**trxB Thioredoxin-disulfide reductase, Clostridioides difficile**

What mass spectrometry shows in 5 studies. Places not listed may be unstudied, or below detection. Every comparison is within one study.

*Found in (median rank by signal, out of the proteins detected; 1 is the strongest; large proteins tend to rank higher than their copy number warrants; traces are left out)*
  spores  #160 of 1100 (1 study)
  cultured cells  #300 of 1600 (3 studies, 280 to 570)
  cultured cells (Clostridioides difficile with Agathobacter rectalis)  #370 of 1700 (1 study)

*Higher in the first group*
  spores vs vegetative cells, in spores of Clostridioides difficile 630 vs vegetative cells of Clostridioides difficile 630 grown in culture: 14-fold (n=3)